## Danio rerio inpp5f, Phosphatidylinositide phosphatase SAC2 isoform X1

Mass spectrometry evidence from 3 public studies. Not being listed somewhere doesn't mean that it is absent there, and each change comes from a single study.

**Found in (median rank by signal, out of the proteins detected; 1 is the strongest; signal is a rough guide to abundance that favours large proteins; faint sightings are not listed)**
retina [#400 of 1300 (1 study)]
PAC2 cells [#950 of 6400 (1 study)]
ventricle [#3000 of 5000 (1 study)]
atrium [#3600 of 5300 (1 study)]